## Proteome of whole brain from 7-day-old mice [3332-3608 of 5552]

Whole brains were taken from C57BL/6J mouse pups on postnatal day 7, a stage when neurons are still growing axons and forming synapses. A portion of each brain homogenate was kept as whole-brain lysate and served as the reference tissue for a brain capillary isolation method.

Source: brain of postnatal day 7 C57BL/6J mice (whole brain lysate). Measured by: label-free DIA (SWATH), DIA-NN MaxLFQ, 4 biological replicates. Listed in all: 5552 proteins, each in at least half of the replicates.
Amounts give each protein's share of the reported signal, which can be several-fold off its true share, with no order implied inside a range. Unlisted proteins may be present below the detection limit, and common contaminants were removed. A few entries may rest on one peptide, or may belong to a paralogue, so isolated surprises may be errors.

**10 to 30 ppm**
gene	protein id	name
Abca3	Q8R420	Phospholipid-transporting ATPase ABCA3
Abcb6	Q9DC29	ATP-binding cassette sub-family B member 6
Abcg2	Q7TMS5	Broad substrate specificity ATP-binding cassette transporter ABCG2
Ablim2	Q8BL65	Actin-binding LIM protein 2
Abraxas2	Q3TCJ1	BRISC complex subunit Abraxas 2
Acad11	Q80XL6	Acyl-CoA dehydrogenase family member 11
Acp6	Q8BP40	Lysophosphatidic acid phosphatase type 6
Acss2	Q9QXG4	Acetyl-coenzyme A synthetase, cytoplasmic
Acyp2	P56375	Acylphosphatase-2
Adam11	Q9R1V4	Disintegrin and metalloproteinase domain-containing protein 11
Adh1	P00329	Alcohol dehydrogenase 1
Adprs	Q8CG72	ADP-ribosylhydrolase ARH3
Agl	F8VPN4	Glycogen debranching enzyme
Ago2	Q8CJG0	Protein argonaute-2
Akt1	P31750	RAC-alpha serine/threonine-protein kinase
Amacr	O09174	Alpha-methylacyl-CoA racemase
Amfr	Q9R049	E3 ubiquitin-protein ligase AMFR
Aoc3	O70423	Amine oxidase [copper-containing] 3
Arfgef2/Arfgef1	A2A5R2	Brefeldin A-inhibited guanine nucleotide-exchange protein 2
Armcx3	Q8BHS6	Armadillo repeat-containing X-linked protein 3
Aspscr1	Q8VBT9	Tether containing UBX domain for GLUT4
Atcay	Q8BHE3	Caytaxin
Atpaf2	Q91YY4	ATP synthase mitochondrial F1 complex assembly factor 2
Babam1	Q3UI43	BRISC and BRCA1-A complex member 1
Bag2	Q91YN9	BAG family molecular chaperone regulator 2
Bcap31	Q61335	B-cell receptor-associated protein 31
Bcar1	Q61140	Breast cancer anti-estrogen resistance protein 1
Bcl7c	O08664	B-cell CLL/lymphoma 7 protein family member C
Bcr	Q6PAJ1	Breakpoint cluster region protein
Bud31	Q6PGH1	Protein BUD31 homolog
Ca8	P28651	Carbonic anhydrase-related protein
Camsap1	A2AHC3	Calmodulin-regulated spectrin-associated protein 1
Carmil1	Q6EDY6	F-actin-uncapping protein LRRC16A
Ccdc22	Q9JIG7	Coiled-coil domain-containing protein 22
Ccny	Q8BGU5	Cyclin-Y
Cd151	O35566	CD151 antigen
Cd99l2	Q8BIF0	CD99 antigen-like protein 2
Cdk5rap3	Q99LM2	CDK5 regulatory subunit-associated protein 3
Celf5	A0A5F8MPH2	CUGBP, Elav-like family member 5
Champ1	Q8K327	Chromosome alignment-maintaining phosphoprotein 1
Chga	P26339	Chromogranin-A
Chgb	P16014	Secretogranin-1
Chmp5	Q9D7S9	Charged multivesicular body protein 5
Cldn5	O54942	Claudin-5
Clpb	Q60649	Mitochondrial disaggregase
Clstn3	Q99JH7	Calsyntenin-3
Cluh	Q5SW19	Clustered mitochondria protein homolog
Cnot3	Q8K0V4	CCR4-NOT transcription complex subunit 3
Cnpy3	Q9DAU1	Protein canopy homolog 3
Cntn3	Q07409	Contactin-3
Cntn4	Q69Z26	Contactin-4
Col6a1	Q04857	Collagen alpha-1(VI) chain
Colgalt1	Q8K297	Procollagen galactosyltransferase 1
Commd10	Q8JZY2	COMM domain-containing protein 10
Commd7	Q8BG94	COMM domain-containing protein 7
Cops7b	Q8BV13	COP9 signalosome complex subunit 7b
Coq10a	E9Q3H6	Coenzyme Q10A
Cpox	P36552	Oxygen-dependent coproporphyrinogen-III oxidase, mitochondrial
Cpsf3	Q9QXK7	Cleavage and polyadenylation specificity factor subunit 3
Cpt1c	Q8BGD5	Palmitoyl thioesterase CPT1C
Cpt2	P52825	Carnitine O-palmitoyltransferase 2, mitochondrial
Creld2	Q9CYA0	Protein disulfide isomerase Creld2
Csnk1e	Q9JMK2	Casein kinase I isoform epsilon
Ctif	Q6PEE2	CBP80/20-dependent translation initiation factor
Dagla	Q6WQJ1	Diacylglycerol lipase-alpha
Dars2	Q8BIP0	Aspartate--tRNA ligase, mitochondrial
Dcc	P70211	Netrin receptor DCC
Dcun1d1	Q9QZ73	DCN1-like protein 1
Ddx46	Q569Z5	Probable ATP-dependent RNA helicase DDX46
Dhrs7	Q9CXR1	Dehydrogenase/reductase SDR family member 7
Dis3l2	Q8CI75	DIS3-like exonuclease 2
Dmd	P11531	Dystrophin
Dnajb12	Q9QYI4	DnaJ homolog subfamily B member 12
Dnajb14	Q149L6	DnaJ homolog subfamily B member 14
Dner	Q8JZM4	Delta and Notch-like epidermal growth factor-related receptor
Dnmt1	P13864	DNA (cytosine-5)-methyltransferase 1
Efnb1	P52795	Ephrin-B1
Efr3b	Q6ZQ18	Protein EFR3 homolog B
Eln	P54320	Elastin
Elp6	Q8BK75	Elongator complex protein 6
Enpep	P16406	Glutamyl aminopeptidase
Ephx1	Q9D379	Epoxide hydrolase 1
Erbin	Q80TH2	Erbin
Erlec1	Q8VEH8	Endoplasmic reticulum lectin 1
Exoc6	Q8R313	Exocyst complex component 6
Fahd1	Q8R0F8	Oxaloacetate tautomerase FAHD1, mitochondrial
Far2	Q7TNT2	Fatty acyl-CoA reductase 2
Fbln5	Q9WVH9	Fibulin-5
Fer	P70451	Tyrosine-protein kinase Fer
Fkbp1b	Q9Z2I2	Peptidyl-prolyl cis-trans isomerase FKBP1B
Fkbp9	Q9Z247	Peptidyl-prolyl cis-trans isomerase FKBP9
Fmnl2/Fmnl3	A2APV2	Formin-like protein 2
Fnbp1l	Q8K012	Formin-binding protein 1-like
Fndc3a	Q8BX90	Fibronectin type-III domain-containing protein 3A
Frrs1l	B1AXV0	DOMON domain-containing protein FRRS1L
Fxr2	Q9WVR4	RNA-binding protein FXR2
Gas7	Q60780	Growth arrest-specific protein 7
Gga1	Q8R0H9	ADP-ribosylation factor-binding protein GGA1
Gja1	P23242	Gap junction alpha-1 protein
Gnl2	Q99LH1	Nucleolar GTP-binding protein 2
Gria4/Gria3	Q9Z2W8	Glutamate receptor 4
Grid1	Q61627	Glutamate receptor ionotropic, delta-1
Gripap1	Q8VD04	GRIP1-associated protein 1
Gsdme	Q9Z2D3	Gasdermin-E
Haghl	Q9DB32	Hydroxyacylglutathione hydrolase-like protein
Hdhd3	Q9CYW4	Haloacid dehalogenase-like hydrolase domain-containing protein 3
Hectd1	Q69ZR2	E3 ubiquitin-protein ligase HECTD1
Hectd3	Q3U487	E3 ubiquitin-protein ligase HECTD3
Hecw1	Q8K4P8	E3 ubiquitin-protein ligase HECW1
Htatsf1	Q8BGC0	17S U2 SnRNP complex component HTATSF1
Hycc1	Q6P9N1	Hyccin
Ica1	P97411	Islet cell autoantigen 1
Ipo11	Q8K2V6	Importin-11
Irf2bpl	Q8K3X4	Probable E3 ubiquitin-protein ligase IRF2BPL
Isca1	Q9D924	Iron-sulfur cluster assembly 1 homolog, mitochondrial
Kank1	E9Q238	KN motif and ankyrin repeat domains 1
Kcmf1	Q80UY2	E3 ubiquitin-protein ligase KCMF1
Kcnd3	Q9Z0V1	A-type voltage-gated potassium channel KCND3
Kctd4	Q9D7X1	BTB/POZ domain-containing protein KCTD4
Khdrbs2	Q9WU01	KH domain-containing, RNA-binding, signal transduction-associated protein 2
Kif21a	Q9QXL2	Kinesin-like protein KIF21A
Klhl22	Q99JN2	Kelch-like protein 22
Klhl9	Q6ZPT1	Kelch-like protein 9
Kpna1	Q60960	Importin subunit alpha-5
Lamb1	P02469	Laminin subunit beta-1
Lcp1	Q61233	Plastin-2
Lig3	P97386	DNA ligase 3
Lmf2	Q8C3X8	Lipase maturation factor 2
Lrch2	Q3UMG5	Leucine-rich repeat and calponin homology domain-containing protein 2
Lrfn1	Q2WF71	Leucine-rich repeat and fibronectin type III domain-containing protein 1
Lysmd1	Q9D0E3	LysM and putative peptidoglycan-binding domain-containing protein 1
Macrod2	Q3UYG8	ADP-ribose glycohydrolase MACROD2
Man1a2	P39098	Mannosyl-oligosaccharide 1,2-alpha-mannosidase IB
Mapk8ip3	Q9ESN9	C-Jun-amino-terminal kinase-interacting protein 3
Matk	P41242	Megakaryocyte-associated tyrosine-protein kinase
Mb21d2	Q8C525	Nucleotidyltransferase MB21D2
Mcam	Q8R2Y2	Cell surface glycoprotein MUC18
Mdga1	Q0PMG2	MAM domain-containing glycosylphosphatidylinositol anchor protein 1
Mfap1a/Mfap1b	C0HKD8	Microfibrillar-associated protein 1A
Minpp1	Q9Z2L6	Multiple inositol polyphosphate phosphatase 1
Mlc1	Q8VHK5	Membrane protein MLC1
Mlf2	Q99KX1	Myeloid leukemia factor 2
Mpp3	O88910	MAGUK p55 subfamily member 3
Mpped1	Q91ZG2	Metallophosphoesterase domain-containing protein 1
Mrpl13	Q9D1P0	Large ribosomal subunit protein uL13m
Mrpl2	Q9D773	Large ribosomal subunit protein uL2m
Mrpl20	Q9CQL4	Large ribosomal subunit protein bL20m
Mrpl55	Q9CZ83	Large ribosomal subunit protein mL55
Mrps35	Q8BJZ4	Small ribosomal subunit protein mS35
Mrto4	Q9D0I8	mRNA turnover protein 4 homolog
Msra	Q9D6Y7	Mitochondrial peptide methionine sulfoxide reductase
Mtfr1l	Q9CWE0	Mitochondrial fission regulator 1-like
Naalad2	Q9CZR2	N-acetylated-alpha-linked acidic dipeptidase 2
Ncbp2	Q9CQ49	Nuclear cap-binding protein subunit 2
Ndufaf3	Q9JKL4	NADH dehydrogenase [ubiquinone] 1 alpha subcomplex assembly factor 3
Ndufaf4	Q9D1H6	NADH dehydrogenase [ubiquinone] 1 alpha subcomplex assembly factor 4
Neb	A0A571BF58	Nebulin
Nipbl	Q6KCD5	Nipped-B-like protein
Nisch	Q80TM9	Nischarin
Nlgn2	Q69ZK9	Neuroligin-2
Nt5c2	Q3V1L4	Cytosolic purine 5'-nucleotidase
Nucb2	P81117	Nucleobindin-2
Nudcd1	Q6PIP5	NudC domain-containing protein 1
Nudcd2	Q9CQ48	NudC domain-containing protein 2
Nup188	Q6ZQH8	Nucleoporin NUP188
Os9	Q8K2C7	Protein OS-9
Oxsm	Q9D404	3-oxoacyl-[acyl-carrier-protein] synthase, mitochondrial
Pacsin2	Q9WVE8	Protein kinase C and casein kinase substrate in neurons protein 2
Pcbd1	P61458	Pterin-4-alpha-carbinolamine dehydratase
Pcm1	Q9R0L6	Pericentriolar material 1 protein
Pdlim5	Q8CI51	PDZ and LIM domain protein 5
Pelp1	Q9DBD5	Proline-, glutamic acid- and leucine-rich protein 1
Pex11b	Q9Z210	Peroxisomal membrane protein 11B
Pfkfb2	P70265	6-phosphofructo-2-kinase/fructose-2,6-bisphosphatase 2
Pkn1	P70268	Serine/threonine-protein kinase N1
Pno1	Q9CPS7	RNA-binding protein PNO1
Polr2c	P97760	DNA-directed RNA polymerase II subunit RPB3
Postn	Q62009	Periostin
Pou3f2	P31360	POU domain, class 3, transcription factor 2
Ppif	Q99KR7	Peptidyl-prolyl cis-trans isomerase F, mitochondrial
Ppp1r1b	Q60829	Protein phosphatase 1 regulatory subunit 1B
Pptc7	Q6NVE9	Protein phosphatase PTC7 homolog
Prpf40b	Q80W14	Pre-mRNA-processing factor 40 homolog B
Prrc2c	Q3TLH4	Protein PRRC2C
Psd2	Q6P1I6	PH and SEC7 domain-containing protein 2
Ptgr2	Q8VDQ1	Prostaglandin reductase 2
Ptprg	Q05909	Receptor-type tyrosine-protein phosphatase gamma
Pycr3	Q9DCC4	Pyrroline-5-carboxylate reductase 3
Pym1	Q8CHP5	Partner of Y14 and mago
Q8C3W1	Q8C3W1	Uncharacterized protein C1orf198 homolog
Q9CYS6	Q9CYS6	Uncharacterized protein C2orf72 homolog
Rab24	P35290	Ras-related protein Rab-24
Raph1	F2Z3U3	Ras association (RalGDS/AF-6) and pleckstrin homology domains 1
Rasa3	Q60790	Ras GTPase-activating protein 3
Rbm22	Q8BHS3	Pre-mRNA-splicing factor RBM22
Rcan1	Q9JHG6	Calcipressin-1
Rdh13	Q8CEE7	Retinol dehydrogenase 13
Rfc4	Q99J62	Replication factor C subunit 4
Rock2	P70336	Rho-associated protein kinase 2
Rps6ka2	Q9WUT3	Ribosomal protein S6 kinase alpha-2
Rrm1	P07742	Ribonucleoside-diphosphate reductase large subunit
S100a11	P50543	Protein S100-A11
Sars2	Q9JJL8	Serine--tRNA ligase, mitochondrial
Sart3	Q9JLI8	Spliceosome associated factor 3, U4/U6 recycling protein
Sbno1/Sbno2	Q689Z5	Protein strawberry notch homolog 1
Selenbp1/Selenbp2	P17563	Methanethiol oxidase
Selenom	Q8VHC3	Selenoprotein M
Septin4	P28661	Septin-4
Serpini1	O35684	Neuroserpin
Sf3b4	Q8QZY9	Splicing factor 3B subunit 4
Sfswap	Q3USH5	Splicing factor, suppressor of white-apricot homolog
Sh3pxd2b	A2AAY5	SH3 and PX domain-containing protein 2B
Sidt2	Q8CIF6	SID1 transmembrane family member 2
Slc23a2	Q9EPR4	Solute carrier family 23 member 2
Slc25a24	Q8BMD8	Mitochondrial adenyl nucleotide antiporter SLC25A24
Slc29a2	Q61672	Equilibrative nucleoside transporter 2
Slc37a4	A0A1L1SUI3	Solute carrier family 37 (glucose-6-phosphate transporter), member 4
Slc6a3	Q61327	Sodium-dependent dopamine transporter
Smc3	Q9CW03	Structural maintenance of chromosomes protein 3
Smpd4	Q6ZPR5	Sphingomyelin phosphodiesterase 4
Snx16	Q8C080	Sorting nexin-16
Snx18	Q91ZR2	Sorting nexin-18
Snx5	Q9D8U8	Sorting nexin-5
Sord	Q64442	Sorbitol dehydrogenase
Sos1	Q62245	Son of sevenless homolog 1
Spg7	Q3ULF4	Mitochondrial inner membrane m-AAA protease component paraplegin
Spryd7	Q3TFQ1	SPRY domain-containing protein 7
Sptlc2	P97363	Serine palmitoyltransferase 2
Srcap	A0A087WQ44	Snf2-related CREBBP activator protein
Srp54	P14576	Signal recognition particle subunit SRP54
Steap3	Q8CI59	Metalloreductase STEAP3
Stom	P54116	Stomatin
Stx8	O88983	Syntaxin-8
Supt5h	O55201	Transcription elongation factor SPT5
Syt11	Q9R0N3	Synaptotagmin-11
Syt6	Q9R0N8	Synaptotagmin-6
Tbc1d19	Q8VDV7	TBC1 domain family, member 19
Tbr1	Q64336	T-box brain protein 1
Tgoln1	Q62313	Trans-Golgi network integral membrane protein 1
Thoc3	Q8VE80	THO complex subunit 3
Thoc6	Q5U4D9	THO complex subunit 6 homolog
Tmem109	Q3UBX0	Voltage-gated monoatomic cation channel TMEM109
Tmem120a	Q8C1E7	Transmembrane protein 120A
Tmem132e	Q6IEE6	Transmembrane protein 132E
Tmem160	Q9D938	Transmembrane protein 160
Tmem214	Q8BM55	Transmembrane protein 214
Tmem245	B1AZA5	Transmembrane protein 245
Tmem74b	A2AU34	Transmembrane protein 74B
Tmub1	Q9JMG3	Transmembrane and ubiquitin-like domain-containing protein 1
Tram1	Q91V04	Translocating chain-associated membrane protein 1
Trappc8	A0A286YCX6	Trafficking protein particle complex 8
Trp53i11	Q4QQM4	Tumor protein p53-inducible protein 11
Tspan14	Q8QZY6	Tetraspanin-14
Tspan3	Q9QY33	Tetraspanin-3
Ttc9b	Q9D6E4	Tetratricopeptide repeat protein 9B
Txn2	P97493	Thioredoxin, mitochondrial
Uba6	Q8C7R4	Ubiquitin-like modifier-activating enzyme 6
Ube2j1	Q9JJZ4	Ubiquitin-conjugating enzyme E2 J1
Ube4a	E9Q735	Ubiquitin conjugation factor E4 A
Ubl7	Q91W67	Ubiquitin-like protein 7
Ubtd2	Q6PGH0	Ubiquitin domain-containing protein 2
Usp39	Q3TIX9	Ubiquitin carboxyl-terminal hydrolase 39
Vangl2	Q91ZD4	Vang-like protein 2
Vcpip1	Q8CDG3	Deubiquitinating protein VCPIP1
Vps50	Q8CI71	Syndetin
Vtn	P29788	Vitronectin
Vwa8	Q8CC88	von Willebrand factor A domain-containing protein 8
Wdfy3	Q6VNB8	WD repeat and FYVE domain-containing protein 3
Wdr18	Q4VBE8	WD repeat-containing protein 18
Wdr5	P61965	WD repeat-containing protein 5
Wdr82	Q8BFQ4	WD repeat-containing protein 82
Wfs1	P56695	Wolframin
Wrnip1	Q91XU0	ATPase WRNIP1
Wwp1/Itch/Wwp2	Q8BZZ3	NEDD4-like E3 ubiquitin-protein ligase WWP1
Xpnpep3	B7ZMP1	Xaa-Pro aminopeptidase 3
Xrn2	Q9DBR1	5'-3' exoribonuclease 2
Ythdc2	B2RR83	3'-5' RNA helicase YTHDC2